**Saccharomyces cerevisiae UTP30 – Ribosome biogenesis protein UTP30**

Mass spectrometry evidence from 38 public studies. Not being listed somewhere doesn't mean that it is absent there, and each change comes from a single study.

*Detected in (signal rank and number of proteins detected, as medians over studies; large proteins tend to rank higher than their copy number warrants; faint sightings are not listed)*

cultured cells — rank 2000 of 3800 (30 studies, middle half 1600 to 2200)

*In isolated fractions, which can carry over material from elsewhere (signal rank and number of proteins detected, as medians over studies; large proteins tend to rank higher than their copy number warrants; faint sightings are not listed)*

cultured cells, 78,000 g pellet — rank 810 of 2800 (1 study)
cultured cells, chromatin — rank 1200 of 4600 (1 study)

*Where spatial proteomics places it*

nucleus — yeast cells

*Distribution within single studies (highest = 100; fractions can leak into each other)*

fractions of cultured cells: crude membranes 100, ER membranes, Rtn1 immunoisolation 87, carbonate-washed membranes 66, whole 43
fractions of cultured cells: 78,000 g pellet 100, 24,000 g pellet 73, 12,000 g pellet 53, 6,000 g pellet 49, down to cytosol 27

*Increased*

2 h recovery vs YPE growth, wild type, in Saccharomyces cerevisiae cells: 1.8× (n=3)

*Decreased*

tunicamycin (4 h) vs untreated, in wild-type Saccharomyces cerevisiae cells grown in SCD medium: 2.6× (n=4)
rpn4 deletion vs wild type, both untreated, in wild-type Saccharomyces cerevisiae cells grown in SCD medium: 2.1× (n=4)
Zeocin vs untreated, in wild-type cells, in chromatin fraction of alpha-factor G1-arrested Saccharomyces cerevisiae cells: 2× (n=3)
Hsf1 depletion with Msn2/Msn4 deletion vs control strain, at 42 °C for 30 min, in Saccharomyces cerevisiae anchor-away strain cells: 2× (n=3)
desiccated and rehydrated soluble fraction vs total lysate, in clarified lysate of Saccharomyces cerevisiae BY4742 cells from log-phase culture: 1.6× (n=3)
2 ug/ml tunicamycin (3 h) vs untreated, in whole-cell homogenate of Saccharomyces cerevisiae (strain SSY122) cells grown in SCD medium: 1.8× (n=3)
ethanol vs glucose as carbon source, wild type, in Saccharomyces cerevisiae cells: quantified only in WT glucose (n=4)
prior heat shock vs no heat shock, 1 h glucose starvation, in haploid Saccharomyces cerevisiae cells grown in SCD medium: 1.7× (n=4)

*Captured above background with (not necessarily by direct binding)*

eGFP-Atg8 pull-down (wild-type Ede1) vs untagged control, in anti-GFP pull-downs from rapamycin-treated Saccharomyces cerevisiae cells: 16× (n=4)
eGFP-Atg8 pull-down (Ede1 AIM mutant) vs untagged control, in anti-GFP pull-downs from rapamycin-treated Saccharomyces cerevisiae cells: 27× (n=4)
Pwp2-GFP pull-down vs GFP alone, both with empty vector, in GFP-Trap pull-downs from baker's yeast cells: quantified only in Pwp2 ev (n=4)
Pwp2-GFP pull-down vs GFP alone, both with b2-DHFR clogger induced, in GFP-Trap pull-downs from baker's yeast cells: quantified only in Pwp2 clogger (n=4)
Utp18-GFP pull-down vs GFP alone, both with empty vector, in GFP-Trap pull-downs from baker's yeast cells: quantified only in Utp18 ev (n=4)
Utp18-GFP pull-down vs GFP alone, both with b2-DHFR clogger induced, in GFP-Trap pull-downs from baker's yeast cells: quantified only in Utp18 clogger (n=4)

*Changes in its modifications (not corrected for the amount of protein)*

S270 phosphorylation (P36144): starvation vs exponential growth, in Saccharomyces cerevisiae BY4741 cells: 2.5× higher (n=2)